== Mus musculus Cacna1c (Voltage-dependent L-type calcium channel subunit alpha-1C) ==

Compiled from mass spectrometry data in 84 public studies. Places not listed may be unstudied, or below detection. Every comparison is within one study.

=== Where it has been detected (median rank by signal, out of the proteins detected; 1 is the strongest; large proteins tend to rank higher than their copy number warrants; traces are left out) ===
- quadriceps muscle; #220 of 4000 (1 study)
- cardiomyocytes; #1400 of 5800 (2 studies, 1300 to 1600)
- heart left ventricle; #1400 of 5100 (2 studies, 1400 to 1500)
- thalamus; #2400 of 8800 (1 study)
- striatum; #2300 of 7200 (4 studies, 1300 to 4200)
- corpus callosum; #1800 of 4500 (1 study)
- cortical GFP-negative cells; #1900 of 4700 (1 study)
- heart; #2000 of 4300 (18 studies, middle half 1400 to 2400)
- MIN6 cells; #3000 of 8300 (1 study)
- right ventricle; #2400 of 4900 (3 studies, 1900 to 2800)
- left ventricle; #2500 of 4900 (4 studies, 2000 to 3000)
- brain; #3100 of 6900 (12 studies, middle half 2700 to 3700)
- cerebral cortex; #3300 of 6800 (6 studies, 1400 to 4300)
- hippocampal neurons; #3600 of 8000 (1 study)
- hippocampus; #3500 of 6500 (13 studies, middle half 3100 to 3600)
- cerebellum; #3600 of 6800 (2 studies, 3300 to 3800)
- dentate gyrus; #3000 of 4700 (1 study)
- hypothalamus; #3600 of 6300 (3 studies, 3500 to 3800)
- primary neurons; #4400 of 9200 (1 study)
- prefrontal cortex; #3700 of 6400 (1 study)
- liver; #5200 of 11000 (1 study)
- kidney; #5600 of 11000 (1 study)
- lung; #5500 of 9700 (1 study)
- cortical neurons; #5600 of 8600 (1 study)

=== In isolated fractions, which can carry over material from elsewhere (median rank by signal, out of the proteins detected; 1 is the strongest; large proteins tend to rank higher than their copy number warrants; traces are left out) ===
- brain, membranes; #1000 of 4300 (2 studies, 830 to 1200)
- heart, membranes; #1100 of 4900 (1 study)
- cerebral cortex, synaptoneurosomes; #1500 of 8600 (1 study)
- hippocampus, synaptosomes; #2100 of 8100 (1 study)

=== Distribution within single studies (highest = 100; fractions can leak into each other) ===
- right ventricle 100, left ventricle 64, left atrium 34, right atrium 32
- brain 100, liver 38, kidney 30
- liver 100, gonadal adipose tissue 48, lung 34, heart 27, down to stomach 18
- hippocampus 100, olfactory bulb 99, frontal cortex 93, striatum 76, down to cerebellum 49
- fractions of 4T1 cells: small extracellular vesicles 100, motile vesicles 43, large extracellular vesicles 25, 2800 g pellet 8, down to blebbisomes 5

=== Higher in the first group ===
- brain of C57BL/6J mice | 4 weeks vs 1 week of age | 2× (n=9)

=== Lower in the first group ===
- hippocampus of adult mice | trichostatin A vs DMSO vehicle, in type 2 diabetic mice | 1.5× (n=5)
- right ventricle of mice | Pkp2 conditional knockout vs control | 1.6× (n=5)

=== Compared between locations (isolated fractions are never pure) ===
- extracellular vesicles from mouse 4T1 breast cancer cells | MoVes vs small EVs | 2.1× lower (n=3)
- Mus musculus | cerebellum vs frontal cortex | 1.9× lower (n=8)
- Mus musculus | kidney vs brain | 3.4× lower (n=2)
- heart tissue of mice | left atrium vs left ventricle | 1.9× lower (n=3)
- Mus musculus | liver vs brain | 2.7× lower (n=2)
- heart tissue of mice | right atrium vs right ventricle | 3.1× lower (n=3)

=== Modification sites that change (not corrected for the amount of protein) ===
- S1650 phosphorylation (Q01815): left ventricle tissue of adult mice | enalapril and metoprolol vs saline, in sham-operated mice | 1.8× lower (n=6)
- S1670 phosphorylation (Q01815): cultured hippocampal neurons from mouse embryos (DIV21) | high KCl (56 mM, 5 min) vs low KCl (5.6 mM, 5 min) | 2× lower (n=4)
- S1742 phosphorylation (Q01815): cultured hippocampal neurons from mouse embryos (DIV21) | high KCl (56 mM, 5 min) vs low KCl (5.6 mM, 5 min) | 1.5× lower (n=4)
- S1881 phosphorylation (Q01815): cortex of 4-6 week-old mice | TrkC D240A;D242A knock-in vs wild type | 1.4× higher (n=4)
- S1881 phosphorylation (Q01815): cultured hippocampal neurons from mouse embryos (DIV21) | high KCl (56 mM, 5 min) vs low KCl (5.6 mM, 5 min) | 2.5× lower (n=4)
- S1881 phosphorylation (Q01815): hippocampus of 4-week-old mice | TrkC D240A;D242A knock-in vs wild type | 1.7× higher (n=4)
- S77 phosphorylation (Q01815): hearts of 15-week-old male FVB mice | ErbB2 knock-in with ERRα knockout vs wild type | quantified only in KI:KO (n=5)
- S838 phosphorylation (Q01815): striatum of mice | low dose SKF vs vehicle | quantified only in vehicle (n=4)